== Bacteroides thetaiotaomicron BT_1435 YtxH domain-containing protein ==

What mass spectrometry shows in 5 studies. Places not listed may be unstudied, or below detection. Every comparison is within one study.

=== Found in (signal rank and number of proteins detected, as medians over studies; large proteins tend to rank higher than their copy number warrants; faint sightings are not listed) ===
* cultured cells (Bacteroides thetaiotaomicron with Agathobacter rectalis) — #100 of 2000 (1 study)
* cultured cells — #140 of 1900 (4 studies, 3 to 340)

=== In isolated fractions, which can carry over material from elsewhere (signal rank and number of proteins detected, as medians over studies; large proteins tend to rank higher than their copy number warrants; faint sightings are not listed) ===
* cultured cells, membranes — #340 of 3200 (1 study)

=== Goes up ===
* whole cells of Bacteroides thetaiotaomicron VPI-5482; BT1221 (G6PDH) deletion vs wild type: 9.6x (n=6)
* whole cells of Bacteroides thetaiotaomicron VPI-5482; rokA (glucokinase) deletion vs wild type: 7.8x (n=5)
* whole cells of Bacteroides thetaiotaomicron VPI-5482; rokA deletion in ppGpp0 background vs ppGpp0 alone: 3.4x (n=6)

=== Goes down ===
* Bacteroides thetaiotaomicron VPI-5482 cultures in minimal medium; egg-white protein vs glucose as sole carbon source: 2.5x (n=3)
* Bacteroides thetaiotaomicron VPI-5482 cultures in minimal medium; mucin vs glucose as sole carbon source: 2.6x (n=3)
* Bacteroides thetaiotaomicron VPI-5482 cultures in minimal medium; soy protein vs glucose as sole carbon source: 2.7x (n=3)
* whole cells of Bacteroides thetaiotaomicron VPI-5482; ppGpp0 in rokA deletion vs rokA deletion alone: 2.6x (n=5)